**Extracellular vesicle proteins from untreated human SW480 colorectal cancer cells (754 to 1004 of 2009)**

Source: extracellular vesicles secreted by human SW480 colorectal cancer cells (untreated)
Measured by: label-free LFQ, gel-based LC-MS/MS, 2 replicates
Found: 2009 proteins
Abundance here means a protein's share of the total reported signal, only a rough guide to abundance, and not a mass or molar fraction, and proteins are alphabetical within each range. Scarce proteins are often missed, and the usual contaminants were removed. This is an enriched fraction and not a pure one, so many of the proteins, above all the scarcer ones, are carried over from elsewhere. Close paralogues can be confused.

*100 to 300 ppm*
ADAM17 — usual location: cell membrane
AKR1A1 — usual location: cytoplasm and cytosol
ANLN — usual location: nucleus and cytoplasm
CEMIP2 — usual location: cell membrane
CHORDC1
CNDP2 — usual location: cytoplasm
DYNC1LI1 — usual location: cytoplasm and chromosome
ECPAS — usual location: endoplasmic reticulum and endosome
ENO2 — usual location: cytoplasm and cell membrane
EPS8L2 — usual location: cytoplasm and cell projection
G3BP1 — usual location: cytoplasm and cytosol
GEMIN5 — usual location: nucleus and nucleoplasm
GLA — usual location: lysosome
GTF2I/GTF2IRD2/GTF2IRD2B — usual location: cytoplasm and nucleus
HNRNPUL1 — usual location: nucleus
LIMA1 — usual location: cytoplasm and cell junction
LMAN2 — usual location: endoplasmic reticulum and Golgi
LRRC1 — usual location: cytoplasm and membrane
MAP2K1 — usual location: cytoplasm and cytoskeleton
MAPK1/MAPK4 — usual location: cytoplasm and cytoskeleton
NCBP1 — usual location: nucleus and cytoplasm
PSMB6 — usual location: cytoplasm and nucleus
PSME1
RAD50 — usual location: nucleus and chromosome
RANGAP1 — usual location: cytoplasm and nucleus
RPA1 — usual location: nucleus and pml body
SDK1 — usual location: cell membrane and synapse
SF3A3 — usual location: nucleus
SLC12A2/SLC12A1 — usual location: basolateral cell membrane
SLC5A6 — usual location: cell membrane and apical cell membrane
SNRNP70 — usual location: nucleus and nucleoplasm
SPTLC1 — usual location: endoplasmic reticulum
SRI — usual location: cytoplasm and sarcoplasmic reticulum membrane
UEVLD
VASP — usual location: cytoplasm and cytoskeleton
ZC3HAV1/PARP12 — usual location: cytoplasm and nucleus

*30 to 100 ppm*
AASDHPPT — usual location: cytoplasm and cytosol
ABCC1 — usual location: cell membrane and basolateral cell membrane
ABCC4 — usual location: basolateral cell membrane and apical cell membrane
ADAM15 — usual location: endomembrane system and cell junction
ADAM9 — usual location: cell membrane and secreted
ADH5 — usual location: cytoplasm
AIMP1 — usual location: nucleus and cytoplasm
AIP — usual location: cytoplasm
AKR7A2 — usual location: mitochondrion and Golgi
ANP32A/ANP32D/ANP32CP — usual location: nucleus and cytoplasm
AP1B1 — usual location: Golgi and cytoplasmic vesicle
AP1M1 — usual location: Golgi and cytoplasmic vesicle
APCDD1 — usual location: cell membrane
APEH — usual location: cytoplasm
APRT — usual location: cytoplasm
ARF1/ARF3 — usual location: Golgi and synapse
ARPC3 — usual location: cytoplasm and cytoskeleton
ATP11C — usual location: cell membrane and endoplasmic reticulum
ATP1A3 — usual location: cell membrane
ATP6V1E1/ATP6V1E2 — usual location: apical cell membrane and cytoplasmic vesicle
ATXN10 — usual location: cytoplasm and perinuclear region
BZW1
BZW2 — usual location: cytoplasm
CALR — usual location: endoplasmic reticulum and cytoplasm
CANX/CLGN — usual location: endoplasmic reticulum and mitochondrion
CAPRIN1 — usual location: cytoplasm and cytoplasmic ribonucleoprotein granule
CBR3 — usual location: cytoplasm
CD58 — usual location: cell membrane
CDH3 — usual location: cell membrane
CHMP1A — usual location: cytoplasm and endosome membrane
CHMP4C — usual location: cytoplasm and cytosol
CLTA — usual location: cytoplasmic vesicle membrane and membrane
COPS2 — usual location: cytoplasm and nucleus
COPS6 — usual location: nucleus and cytoplasm
CRYZ — usual location: cytoplasm
CSDE1 — usual location: cytoplasm and stress granule
CSNK1A1/CSNK1A1L — usual location: cytoplasm and cytoskeleton
CSTF1 — usual location: nucleus
CTBP1 — usual location: cytoplasm and nucleus
CTPS1 — usual location: cytoplasm and cytosol
CUL3 — usual location: nucleus and Golgi
CUL5 — usual location: nucleus
CYCS — usual location: mitochondrion
DBN1 — usual location: cytoplasm and cell projection
DCTN1 — usual location: cytoplasm and cytoskeleton
DCUN1D3 — usual location: cell membrane and cytoplasm
DDX6 — usual location: cytoplasm and p-body
DEK — usual location: nucleus
DIAPH1 — usual location: cell membrane and cell projection
DLG3
DNAJC3 — usual location: endoplasmic reticulum
DNAJC7 — usual location: cytoplasm and nucleus
DNM2 — usual location: cytoplasm and cytoskeleton
DNPEP — usual location: cytoplasm
DOCK11
DRG1 — usual location: nucleus and cytoplasm
EEF1A2 — usual location: endoplasmic reticulum
EFHD2/EFHD1 — usual location: membrane raft
EIF3D — usual location: cytoplasm
EIF3M — usual location: cytoplasm
EIF4G1 — usual location: cytoplasm and nucleus
ELAVL1/ELAVL2/ELAVL4 — usual location: cytoplasm and nucleus
EML4 — usual location: cytoplasm and cytoskeleton
EPB41L1 — usual location: cytoplasm and cytoskeleton
EPHB4/EPHA8 — usual location: cell membrane
EWSR1 — usual location: nucleus and cytoplasm
FAM234A — usual location: membrane
FH — usual location: mitochondrion and cytoplasm
FXR1 — usual location: cytoplasm and cytoplasmic ribonucleoprotein granule
FYN — usual location: cytoplasm and nucleus
GALNT6 — usual location: Golgi
GLG1 — usual location: Golgi and cytoplasm
GLRX3 — usual location: cytoplasm and cytosol
GLUL — usual location: cytoplasm and cytosol
GMDS
GPRC5A — usual location: cell membrane and cytoplasmic vesicle membrane
GPS1 — usual location: cytoplasm and nucleus
GSR — usual location: mitochondrion and cytoplasm
H1-10 — usual location: nucleus and chromosome
HAT1 — usual location: nucleus and mitochondrion
HDAC2 — usual location: nucleus and cytoplasm
HDLBP — usual location: cytoplasm and nucleus
HNRNPDL — usual location: nucleus and cytoplasm
HP1BP3 — usual location: nucleus and chromosome
HSPA9 — usual location: mitochondrion and nucleus
INSR — usual location: cell membrane and late endosome
ITCH — usual location: cell membrane and cytoplasm
ITGA1 — usual location: membrane
ITGA5 — usual location: cell membrane and cell junction
JAK1 — usual location: endomembrane system
KPNA4 — usual location: cytoplasm and nucleus
LAMB2 — usual location: secreted and extracellular space
LEPR — usual location: cell membrane and basolateral cell membrane
LGALS8 — usual location: cytoplasmic vesicle and cytoplasm
LIN7C/LIN7A/LIN7B — usual location: cell membrane and basolateral cell membrane
LLGL1 — usual location: early endosome membrane and Golgi
LMNB1 — usual location: nucleus
LNPEP — usual location: cell membrane and secreted
LOXL4 — usual location: secreted and extracellular space
LRRC47
LRRC59 — usual location: microsome membrane and endoplasmic reticulum
LUC7L2 — usual location: nucleus and nucleoplasm
MAP4 — usual location: cytoplasm and cytoskeleton
MAT2B
MFAP2 — usual location: secreted and extracellular space
MSH2 — usual location: nucleus and chromosome
MTREX — usual location: nucleus and nucleoplasm
MYH10 — usual location: cell projection and lamellipodium
MYO6 — usual location: Golgi and nucleus
NACA — usual location: cytoplasm and nucleus
NAPRT — usual location: cytoplasm and cytosol
NAT10 — usual location: nucleus and nucleolus
NCSTN — usual location: membrane and cytoplasmic vesicle membrane
NF1 — usual location: nucleus and nucleolus
NMT1/NMT2 — usual location: cytoplasm and cytosol
NOP2 — usual location: nucleus and nucleolus
NOS3 — usual location: cell membrane and membrane
NSF — usual location: cytoplasm
NSUN2 — usual location: nucleus and nucleolus
NT5E — usual location: cell membrane
NUDT5 — usual location: nucleus
OCLN — usual location: cell membrane and cell junction
OPA1 — usual location: mitochondrion
OTUB1 — usual location: cytoplasm
PALS1 — usual location: Golgi and cell membrane
PAM — usual location: cytoplasmic vesicle and secretory vesicle membrane
PARK7 — usual location: cell membrane and cytoplasm
PCOLCE2 — usual location: secreted
PCSK5 — usual location: secreted and endomembrane system
PEPD
PFKL — usual location: cytoplasm
PGM1 — usual location: cytoplasm
PGM2 — usual location: cytoplasm and cytosol
PIK3C2A — usual location: cell membrane and cytoplasmic vesicle
PLCD1
PLS1 — usual location: cytoplasm and cell projection
PLSCR1 — usual location: cell membrane and nucleus
POLR2B — usual location: nucleus
PPP2R2A/PPP2R2C/PPP2R2B
PPP6C — usual location: mitochondrion and cytoplasm
PRKCSH — usual location: endoplasmic reticulum
PRMT5 — usual location: cytoplasm and nucleus
PRSS23 — usual location: secreted
PSG1/PSG8 — usual location: secreted
PSMA6 — usual location: cytoplasm and nucleus
PSMA7/PSMA8 — usual location: cytoplasm and nucleus
PSMB5 — usual location: cytoplasm and nucleus
PSME3 — usual location: nucleus and cytoplasm
PTPRF — usual location: membrane
RAB5C — usual location: cell membrane and early endosome membrane
RAB6A — usual location: Golgi and cytoplasmic vesicle
RAE1 — usual location: cytoplasm and nucleus
RALB — usual location: cell membrane and midbody
RECQL — usual location: nucleus
ROR2 — usual location: cell membrane
RPL11 — usual location: nucleus and nucleolus
RPL12 — usual location: cytoplasm
RPL15 — usual location: cytoplasm
RPL18 — usual location: cytoplasm and cytosol
RPS14 — usual location: cytoplasm and nucleus
RPS25 — usual location: cytoplasm
RRAS — usual location: cell membrane
RRAS2 — usual location: cell membrane and Golgi
RRBP1 — usual location: endoplasmic reticulum
RRM1 — usual location: cytoplasm
RSU1
RTN4 — usual location: endoplasmic reticulum and cell membrane
S100A6 — usual location: nucleus and cytoplasm
SAMHD1 — usual location: nucleus and chromosome
SCARB2 — usual location: lysosome
SCRN1 — usual location: cytoplasm
SDC1 — usual location: membrane and secreted
SEC23B — usual location: cytoplasmic vesicle and copii-coated vesicle membrane
SEC24C — usual location: cytoplasmic vesicle and copii-coated vesicle membrane
SHMT1 — usual location: cytoplasm
SHMT2 — usual location: mitochondrion and cytoplasm
SLC12A7 — usual location: cell membrane
SLC20A1 — usual location: cell membrane
SLC7A8 — usual location: cell membrane and basolateral cell membrane
SMARCA5 — usual location: nucleus and chromosome
SMS
SNRPA — usual location: nucleus
SNRPB/SNRPN — usual location: cytoplasm and cytosol
SNTB2 — usual location: membrane and cytoplasmic vesicle
SNX2 — usual location: early endosome membrane and cell projection
SRGAP2/SRGAP2C — usual location: cell membrane and cell projection
SRP68 — usual location: cytoplasm and nucleus
SRPX — usual location: cell surface
SRRT — usual location: nucleus and nucleoplasm
SRSF6 — usual location: nucleus
SSBP1 — usual location: mitochondrion
SUGT1 — usual location: cytoplasm and nucleus
TAOK1 — usual location: cytoplasm
TBCD — usual location: cell junction and tight junction
TKFC
TMEM30A — usual location: membrane and cell membrane
TNFRSF10A — usual location: cell membrane and membrane raft
TNIK — usual location: nucleus and cytoplasm
TNPO3 — usual location: nucleus and cytoplasm
TOMM34 — usual location: cytoplasm and mitochondrion
TOR1B — usual location: endoplasmic reticulum and nucleus
TPP1 — usual location: lysosome and melanosome
TPR — usual location: nucleus and nuclear pore complex
TRIM25 — usual location: cytoplasm and stress granule
TRIM29 — usual location: cytoplasm and lysosome
TUBB2A — usual location: cytoplasm and cytoskeleton
TUBB6 — usual location: cytoplasm and cytoskeleton
TWF1 — usual location: cytoplasm and cytoskeleton
U2AF1/U2AF1L4 — usual location: nucleus
U2AF2 — usual location: nucleus
UBE2M
UBE2V1 — usual location: nucleus
VPS26A — usual location: cytoplasm and endosome membrane
VPS29 — usual location: cytoplasm and membrane
WDR18 — usual location: nucleus and nucleolus